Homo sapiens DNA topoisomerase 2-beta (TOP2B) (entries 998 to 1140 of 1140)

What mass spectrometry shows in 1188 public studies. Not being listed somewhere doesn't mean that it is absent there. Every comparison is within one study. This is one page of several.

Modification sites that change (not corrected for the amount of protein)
• K1490 acetylation (Q02880): MS-275 (3 µM, 24 h) vs untreated, in human HAP1 cells: 2.5x higher (n=3)
• S1212 phosphorylation (Q02880): 30 min anti-IgM stimulation vs unstimulated, both with DMSO solvent, in human BL-2 Burkitt lymphoma cells: 1.8x lower (n=2)
• S1212 phosphorylation (Q02880): vvDD-IL2 vaccinia virus infection vs mock, in human PANC-1 pancreatic carcinoma cells: 2x higher (n=4)
• S1236 phosphorylation (Q02880): HBSS starvation (1 h) vs fed DMEM, in human A549 cells: 1.9x lower (n=6)
• S1236 phosphorylation (Q02880): 30 min anti-IgM stimulation vs unstimulated, both with DMSO solvent, in human BL-2 Burkitt lymphoma cells: 2.2x lower (n=2)
• S1236 phosphorylation (Q02880): vvDD-IL2 vaccinia virus infection vs mock, in human PANC-1 pancreatic carcinoma cells: 1.6x lower (n=4)
• S1254 phosphorylation (Q02880): vvDD-IL2 vaccinia virus infection vs mock, in human PANC-1 pancreatic carcinoma cells: 3.7x higher (n=4)
• S1279 phosphorylation (Q02880): vvDD-IL2 vaccinia virus infection vs mock, in human PANC-1 pancreatic carcinoma cells: 5x higher (n=4)
• S1304 phosphorylation (A0A8V8TP20): 500 nM HSND80 (24 h) vs DMSO, in human MDA-MB-231 breast cancer cells: 3.2x higher (n=4)
• S1320 phosphorylation (Q02880): vvDD-IL2 vaccinia virus infection vs mock, in human PANC-1 pancreatic carcinoma cells: 9.7x higher (n=4)
• S1336 phosphorylation (Q02880): copanlisib plus subasumstat (24 h) vs vehicle control (24 h), in human pancreatic ductal adenocarcinoma cells: 1.4x higher (n=3)
• S1344 phosphorylation (Q02880): MRTX1257 (24 h) vs DMSO, in human MIA PaCa-2 pancreatic cancer cells: 1.9x higher (n=4)
• S1400 phosphorylation (Q02880): activation for 6 h vs unstimulated, in human Jurkat T cells: 1.6x higher (n=3)
• S1400 phosphorylation (Q02880): cisplatin for 24 h vs untreated, V5 control cells, in human OVCAR5 ovarian cancer cells: 2.7x higher (n=4)
• S1400 phosphorylation (Q02880): cisplatin for 24 h vs untreated, V5-CT45 cells, in human OVCAR5 ovarian cancer cells: 3.6x higher (n=4)
• S1400 phosphorylation (Q02880): vvDD-IL2 vaccinia virus infection vs mock, in human PANC-1 pancreatic carcinoma cells: 2.2x higher (n=4)
• S1400 phosphorylation (Q02880): differentiated adipocytes (solvent) vs preadipocytes, in differentiated human SGBS adipocytes at day 12 vs human SGBS preadipocytes: 1.9x higher (n=4)
• S1400 phosphorylation (Q02880): 4 days vs 0 min of differentiation, in human pluripotent stem cells differentiating into cerebral organoids: 1.8x higher (n=4)
• S1400 phosphorylation (Q02880): 8 days vs 0 min of differentiation, in human pluripotent stem cells differentiating into cerebral organoids: 2.5x higher (n=4)
• S1413 phosphorylation (Q02880): MRTX1257 (24 h) vs DMSO, in human NCI-H358 lung cancer cells: 1.6x higher (n=4)
• S1413 phosphorylation (Q02880): activation for 6 h vs unstimulated, in human Jurkat T cells: 1.6x higher (n=3)
• S1413 phosphorylation (Q02880): cisplatin for 24 h vs untreated, V5 control cells, in human OVCAR5 ovarian cancer cells: 3.8x higher (n=4)
• S1413 phosphorylation (Q02880): cisplatin for 24 h vs untreated, V5-CT45 cells, in human OVCAR5 ovarian cancer cells: 5.1x higher (n=4)
• S1413 phosphorylation (Q02880): okadaic acid vs untreated, in human retinal pigment epithelial cells: 1.4x lower (n=3)
• S1413 phosphorylation (Q02880): 4 days vs 0 min of differentiation, in human pluripotent stem cells differentiating into cerebral organoids: 1.7x higher (n=4)
• S1413 phosphorylation (Q02880): 8 days vs 0 min of differentiation, in human pluripotent stem cells differentiating into cerebral organoids: 1.8x higher (n=4)
• S1413 phosphorylation (Q02880): hypoxia and glucose deprivation vs normoxia and glucose-replete, in human T24 bladder cancer cells: 1.7x higher (n=3)
• S1424 phosphorylation (Q02880): hypoxia and glucose deprivation vs normoxia and glucose-replete, in human 5637 bladder cancer cells: 2.7x lower (n=3)
• S1424 phosphorylation (Q02880): CT45 siRNA vs control siRNA, carboplatin, in human 59M ovarian cancer cells: 1.9x higher (n=4)
• S1424 phosphorylation (Q02880): RICTOR shRNA vs scrambled shRNA, both after ionizing irradiation, in human ACHN kidney cancer cells with RICTOR shRNA vs human ACHN kidney cancer cells with scrambled shRNA: 5.7x higher (n=4)
• S1424 phosphorylation (Q02880): activation for 6 h vs unstimulated, in human Jurkat T cells: 2.3x higher (n=3)
• S1424 phosphorylation (Q02880): MRTX1257 (24 h) vs DMSO, in human MIA PaCa-2 pancreatic cancer cells: 2.1x lower (n=4)
• S1424 phosphorylation (Q02880): hypoxia and glucose deprivation vs normoxia and glucose-replete, in human T24 bladder cancer cells: 2.2x lower (n=3)
• S1441 phosphorylation (Q02880): 30 min anti-IgM stimulation vs unstimulated, both with DMSO solvent, in human BL-2 Burkitt lymphoma cells: 1.7x lower (n=2)
• S1441 phosphorylation (Q02880): 10% serum (10 min) vs untreated, in human ML-1 cells: 5.5x higher (n=4)
• S1441 phosphorylation (Q02880): vvDD-IL2 vaccinia virus infection vs mock, in human PANC-1 pancreatic carcinoma cells: 1.8x higher (n=4)
• S1449 phosphorylation (Q02880): vvDD-IL2 vaccinia virus infection vs mock, in human PANC-1 pancreatic carcinoma cells: 1.4x higher (n=4)
• S1452 phosphorylation (Q02880): 10% serum (10 min) vs untreated, in human BT-474 cells: 19x higher (n=4)
• S1452 phosphorylation (Q02880): 10% serum (10 min) vs untreated, in human cardiac myocytes (HCM) in culture: 2.9x higher (n=4)
• S1452 phosphorylation (Q02880): 10% serum (10 min) vs untreated, in human ML-1 cells: 56x higher (n=4)
• S1452 phosphorylation (Q02880): vvDD-IL2 vaccinia virus infection vs mock, in human PANC-1 pancreatic carcinoma cells: 2.2x higher (n=4)
• S1452 phosphorylation (Q02880): DYRK1A(WT)-SFB overexpression vs parental, in human RPE-1 retinal pigment epithelial cells: 2.7x lower (n=4)
• S1452 phosphorylation (Q02880): kinase-dead DYRK1A(K188R)-SFB vs wild-type DYRK1A-SFB overexpression, in human RPE-1 retinal pigment epithelial cells: 2x higher (n=4)
• S1452 phosphorylation (Q02880): SCF (8 min) vs untreated, in human skin-derived mast cells cultured from skin: quantified only in SCF 8 min (n=3)
• S1454 phosphorylation (Q02880): 10% serum (10 min) vs untreated, in human ML-1 cells: 26x lower (n=4)
• S1454 phosphorylation (Q02880): vvDD-IL2 vaccinia virus infection vs mock, in human PANC-1 pancreatic carcinoma cells: 2.5x higher (n=4)
• S1457 phosphorylation (Q02880): 4 days vs 0 min of differentiation, in human pluripotent stem cells differentiating into cerebral organoids: 2.6x higher (n=4)
• S1457 phosphorylation (Q02880): 10 µM ALGERNON (72 h) vs untreated, in human U251 glioblastoma cells: 3.6x lower (n=4)
• S1461 phosphorylation (Q02880): cisplatin for 24 h vs untreated, V5-CT45 cells, in human OVCAR5 ovarian cancer cells: 2.4x higher (n=4)
• S1461 phosphorylation (Q02880): USP7 inhibitor (2 h) vs untreated, in human retinal pigment epithelial cells: 1.9x lower (n=3)
• S1461 phosphorylation (Q02880): USP7 inhibitor (4 h) vs untreated, in human retinal pigment epithelial cells: 1.7x lower (n=2)
• S1461 phosphorylation (Q02880): okadaic acid vs untreated, in human retinal pigment epithelial cells: 1.6x lower (n=3)
• S1466 phosphorylation (Q02880): CRP-XL (10 µg/ml, 5 min) vs resting, in washed blood platelets from healthy adult volunteers: 1.4x lower (n=5)
• S1466 phosphorylation (Q02880): activation for 6 h vs unstimulated, in human Jurkat T cells: 2.9x lower (n=3)
• S1466 phosphorylation (Q02880): vvDD-IL2 vaccinia virus infection vs mock, in human PANC-1 pancreatic carcinoma cells: 1.4x lower (n=4)
• S1466 phosphorylation (Q02880): USP7 inhibitor (2 h) vs untreated, in human retinal pigment epithelial cells: 1.7x lower (n=3)
• S1466 phosphorylation (Q02880): USP7 inhibitor (4 h) vs untreated, in human retinal pigment epithelial cells: 1.6x lower (n=2)
• S1466 phosphorylation (Q02880): okadaic acid vs untreated, in human retinal pigment epithelial cells: 1.8x lower (n=3)
• S1466 phosphorylation (Q02880): 8 days vs 0 min of differentiation, in human pluripotent stem cells differentiating into cerebral organoids: 1.4x higher (n=4)
• S1466 phosphorylation (Q02880): 10 µM ALGERNON (72 h) vs untreated, in human U251 glioblastoma cells: 1.6x lower (n=4)
• S1473 phosphorylation (Q02880): 10 µM L41 (72 h) vs untreated, in human U251 glioblastoma cells: 1.8x higher (n=4)
• S1476 phosphorylation (Q02880): 10% serum (10 min) vs untreated, in human BT-474 cells: 3.5x higher (n=4)
• S1476 phosphorylation (Q02880): bFGF (50 ng/ml, 5 min) vs PBS, both with DMSO pretreatment, in human D425 medulloblastoma cells: 1.6x higher (n=3)
• S1476 phosphorylation (Q02880): bFGF (50 ng/ml, 5 min) vs PBS, both with Prostetin pretreatment, in human D425 medulloblastoma cells: 2.2x higher (n=3)
• S1476 phosphorylation (Q02880): vvDD-IL2 vaccinia virus infection vs mock, in human PANC-1 pancreatic carcinoma cells: 2.3x higher (n=4)
• S1476 phosphorylation (Q02880): kinase-dead DYRK1A(K188R)-SFB vs wild-type DYRK1A-SFB overexpression, in human RPE-1 retinal pigment epithelial cells: 1.8x higher (n=4)
• S1476 phosphorylation (Q02880): SCF (30 min) vs untreated, in human skin-derived mast cells cultured from skin: quantified only in SCF 30 min (n=3)
• S1476 phosphorylation (Q02880): SCF (30 min) vs untreated, in human skin-derived mast cells cultured from foreskin tissue: quantified only in SCF 30 min (n=3)
• S1489 phosphorylation (Q02880): vvDD-IL2 vaccinia virus infection vs mock, in human PANC-1 pancreatic carcinoma cells: 5.2x higher (n=4)
• S1522 phosphorylation (Q02880): activation for 6 h vs unstimulated, in human Jurkat T cells: 1.6x higher (n=3)
• S1522 phosphorylation (Q02880): USP7 inhibitor (2 h) vs untreated, in human retinal pigment epithelial cells: 1.3x lower (n=3)
• S1522 phosphorylation (Q02880): USP7 inhibitor (4 h) vs untreated, in human retinal pigment epithelial cells: 1.3x lower (n=2)
• S1522 phosphorylation (Q02880): okadaic acid vs untreated, in human retinal pigment epithelial cells: 1.6x lower (n=3)
• S1524 phosphorylation (Q02880): 10% serum (10 min) vs untreated, in human cardiac myocytes (HCM) in culture: 12x higher (n=4)
• S1524 phosphorylation (Q02880): 10% serum (10 min) vs untreated, in human ML-1 cells: 1.7x lower (n=4)
• S1524 phosphorylation (Q02880): USP7 inhibitor (2 h) vs untreated, in human retinal pigment epithelial cells: 1.3x lower (n=3)
• S1524 phosphorylation (Q02880): USP7 inhibitor (4 h) vs untreated, in human retinal pigment epithelial cells: 1.3x lower (n=2)
• S1524 phosphorylation (Q02880): okadaic acid vs untreated, in human retinal pigment epithelial cells: 1.6x lower (n=3)
• S1524 phosphorylation (Q02880): 8 days vs 0 min of differentiation, in human pluripotent stem cells differentiating into cerebral organoids: 1.4x higher (n=4)
• S1526 phosphorylation (Q02880): CT45 siRNA vs control siRNA, carboplatin, in human 59M ovarian cancer cells: 1.9x higher (n=4)
• S1526 phosphorylation (Q02880): RICTOR shRNA vs scrambled shRNA, both not irradiated, in human ACHN kidney cancer cells with RICTOR shRNA vs human ACHN kidney cancer cells with scrambled shRNA: 23x higher (n=4)
• S1526 phosphorylation (Q02880): activation for 6 h vs unstimulated, in human Jurkat T cells: 2.1x higher (n=3)
• S1526 phosphorylation (Q02880): cisplatin for 24 h vs untreated, V5-CT45 cells, in human OVCAR5 ovarian cancer cells: 2.1x higher (n=4)
• S1526 phosphorylation (Q02880): USP7 inhibitor (2 h) vs untreated, in human retinal pigment epithelial cells: 1.3x lower (n=3)
• S1526 phosphorylation (Q02880): USP7 inhibitor (4 h) vs untreated, in human retinal pigment epithelial cells: 1.4x lower (n=2)
• S1526 phosphorylation (Q02880): okadaic acid vs untreated, in human retinal pigment epithelial cells: 1.5x lower (n=3)
• S1550 phosphorylation (Q02880): SARS-CoV-2 infection (24 h) vs mock, in human A549-ACE2 cells: 2x higher (n=3)
• S1550 phosphorylation (Q02880): 10% serum (10 min) vs untreated, in human cardiac myocytes (HCM) in culture: 2.1x higher (n=4)
• S1550 phosphorylation (Q02880): MRTX1257 (24 h) vs DMSO, in human NCI-H358 lung cancer cells: 2.1x lower (n=4)
• S1550 phosphorylation (Q02880): monkeypox virus infection (12 h) vs mock, in human foreskin fibroblast HFF-1 cells: 2.7x higher (n=5)
• S1550 phosphorylation (Q02880): monkeypox virus infection (24 h) vs mock, in human foreskin fibroblast HFF-1 cells: 2x higher (n=5)
• S1550 phosphorylation (Q02880): activation for 15 min vs unstimulated, in human Jurkat T cells: 2.3x higher (n=3)
• S1550 phosphorylation (Q02880): activation for 6 h vs unstimulated, in human Jurkat T cells: 2.2x higher (n=3)
• S1550 phosphorylation (Q02880): activation for 18 h vs unstimulated, in human Jurkat T cells: 2.1x higher (n=3)
• S1550 phosphorylation (Q02880): MRTX1257 (24 h) vs DMSO, in human MIA PaCa-2 pancreatic cancer cells: 2x lower (n=4)
• S1550 phosphorylation (Q02880): cisplatin for 24 h vs untreated, V5 control cells, in human OVCAR5 ovarian cancer cells: 3.1x higher (n=4)
• S1550 phosphorylation (Q02880): cisplatin for 24 h vs untreated, V5-CT45 cells, in human OVCAR5 ovarian cancer cells: 2.4x higher (n=4)
• S1550 phosphorylation (Q02880): vvDD-IL2 vaccinia virus infection vs mock, in human PANC-1 pancreatic carcinoma cells: 1.7x higher (n=4)
• S1550 phosphorylation (Q02880): copanlisib plus subasumstat (24 h) vs vehicle control (24 h), in human pancreatic ductal adenocarcinoma cells: 1.6x higher (n=3)
• S1550 phosphorylation (Q02880): 2 µM rosiglitazone vs solvent control, in differentiated human SGBS adipocytes at day 12: 6.2x lower (n=4)
• S1550 phosphorylation (Q02880): differentiated adipocytes (solvent) vs preadipocytes, in differentiated human SGBS adipocytes at day 12 vs human SGBS preadipocytes: 4.8x higher (n=4)
• S1550 phosphorylation (Q02880): SCF (8 min) vs untreated, in human skin-derived mast cells cultured from skin: 6x higher (n=3)
• S1550 phosphorylation (Q02880): SCF (30 min) vs untreated, in human skin-derived mast cells cultured from skin: 5x higher (n=3)
• S1550 phosphorylation (Q02880): SCF (8 min) vs untreated, in human skin-derived mast cells cultured from foreskin tissue: 6x higher (n=3)
• S1550 phosphorylation (Q02880): SCF (30 min) vs untreated, in human skin-derived mast cells cultured from foreskin tissue: 5x higher (n=3)
• S1552 phosphorylation (Q02880): MRTX1257 (24 h) vs DMSO, in human NCI-H358 lung cancer cells: 1.6x higher (n=4)
• S1552 phosphorylation (Q02880): monkeypox virus infection (12 h) vs mock, in human foreskin fibroblast HFF-1 cells: 2.1x higher (n=5)
• S1552 phosphorylation (Q02880): monkeypox virus infection (24 h) vs mock, in human foreskin fibroblast HFF-1 cells: 1.8x higher (n=5)
• S1552 phosphorylation (Q02880): okadaic acid vs untreated, in human retinal pigment epithelial cells: 1.4x lower (n=3)
• S1552 phosphorylation (Q02880): 2 µM rosiglitazone vs solvent control, in differentiated human SGBS adipocytes at day 12: 3x lower (n=4)
• S1552 phosphorylation (Q02880): SCF (8 min) vs untreated, in human skin-derived mast cells cultured from skin: 3.4x lower (n=3)
• S1552 phosphorylation (Q02880): 8 days vs 0 min of differentiation, in human pluripotent stem cells differentiating into cerebral organoids: 1.6x higher (n=4)
• S1576 phosphorylation (Q02880): cisplatin for 24 h vs untreated, V5-CT45 cells, in human OVCAR5 ovarian cancer cells: 2.9x higher (n=4)
• S1576 phosphorylation (Q02880): USP7 inhibitor (2 h) vs untreated, in human retinal pigment epithelial cells: 1.9x higher (n=3)
• S1576 phosphorylation (Q02880): USP7 inhibitor (4 h) vs untreated, in human retinal pigment epithelial cells: 1.8x higher (n=2)
• S1576 phosphorylation (Q02880): okadaic acid vs untreated, in human retinal pigment epithelial cells: 2.3x higher (n=3)
• S1581 phosphorylation (Q02880): USP7 inhibitor (2 h) vs untreated, in human retinal pigment epithelial cells: 1.5x higher (n=3)
• S1581 phosphorylation (Q02880): USP7 inhibitor (4 h) vs untreated, in human retinal pigment epithelial cells: 1.4x higher (n=2)
• S1581 phosphorylation (Q02880): okadaic acid vs untreated, in human retinal pigment epithelial cells: 1.6x higher (n=3)
• S1581 phosphorylation (Q02880): differentiated adipocytes (solvent) vs preadipocytes, in differentiated human SGBS adipocytes at day 12 vs human SGBS preadipocytes: 1.9x higher (n=4)
• S1581 phosphorylation (Q02880): 8 days vs 0 min of differentiation, in human pluripotent stem cells differentiating into cerebral organoids: 1.3x higher (n=4)
• S1581 phosphorylation (Q02880): 10 µM ALGERNON (72 h) vs untreated, in human U251 glioblastoma cells: 1.9x lower (n=4)
• S1596 phosphorylation (Q02880): cisplatin for 24 h vs untreated, V5-CT45 cells, in human OVCAR5 ovarian cancer cells: 2x higher (n=4)
• S37 phosphorylation (Q02880): vvDD-IL2 vaccinia virus infection vs mock, in human PANC-1 pancreatic carcinoma cells: 6.8x higher (n=4)
• S4 phosphorylation (Q02880): vvDD-IL2 vaccinia virus infection vs mock, in human PANC-1 pancreatic carcinoma cells: 2.4x higher (n=4)
• S45 phosphorylation (Q02880): vvDD-IL2 vaccinia virus infection vs mock, in human PANC-1 pancreatic carcinoma cells: 8.3x higher (n=4)
• S50 phosphorylation (Q02880): vvDD-IL2 vaccinia virus infection vs mock, in human PANC-1 pancreatic carcinoma cells: 3.8x higher (n=4)
• T1292 phosphorylation (Q02880): 30 min anti-IgM stimulation vs unstimulated, both with DMSO solvent, in human BL-2 Burkitt lymphoma cells: 1.7x higher (n=2)
• T1292 phosphorylation (Q02880): 10% serum (10 min) vs untreated, in human cardiac myocytes (HCM) in culture: 10x higher (n=4)
• T1292 phosphorylation (Q02880): 10% serum (10 min) vs untreated, in human DLD-1 cells: 7.9x higher (n=4)
• T1292 phosphorylation (Q02880): okadaic acid vs untreated, in human retinal pigment epithelial cells: 1.5x higher (n=3)
• T1319 phosphorylation (Q02880): vvDD-IL2 vaccinia virus infection vs mock, in human PANC-1 pancreatic carcinoma cells: 2.9x higher (n=4)
• T1403 phosphorylation (Q02880): MRTX1257 (24 h) vs DMSO, in human NCI-H358 lung cancer cells: 1.7x higher (n=4)
• T1403 phosphorylation (Q02880): 4 days vs 0 min of differentiation, in human pluripotent stem cells differentiating into cerebral organoids: 1.7x higher (n=4)
• T1403 phosphorylation (Q02880): 8 days vs 0 min of differentiation, in human pluripotent stem cells differentiating into cerebral organoids: 2.4x higher (n=4)
• T1403 phosphorylation (Q02880): MRTX1257 (72 h) vs DMSO, in human SW837 colorectal cancer cells: 1.5x higher (n=4)
• T1422 phosphorylation (Q02880): vvDD-IL2 vaccinia virus infection vs mock, in human PANC-1 pancreatic carcinoma cells: 3.2x higher (n=4)
• T1575 phosphorylation (Q02880): cisplatin for 24 h vs untreated, V5 control cells, in human OVCAR5 ovarian cancer cells: 3.1x higher (n=4)
• T1575 phosphorylation (Q02880): 2 µM rosiglitazone vs solvent control, in differentiated human SGBS adipocytes at day 12: 1.7x lower (n=4)
• T1575 phosphorylation (Q02880): differentiated adipocytes (solvent) vs preadipocytes, in differentiated human SGBS adipocytes at day 12 vs human SGBS preadipocytes: 1.9x higher (n=4)
• T39 phosphorylation (Q02880): vvDD-IL2 vaccinia virus infection vs mock, in human PANC-1 pancreatic carcinoma cells: 6x higher (n=4)
• Y1238 phosphorylation (Q02880): 10% serum (10 min) vs untreated, in human HepG2 cells: 15x lower (n=4)
• Y1558 phosphorylation (Q02880): 30 min anti-IgM stimulation vs unstimulated, both with DMSO solvent, in human BL-2 Burkitt lymphoma cells: 1.4x higher (n=2)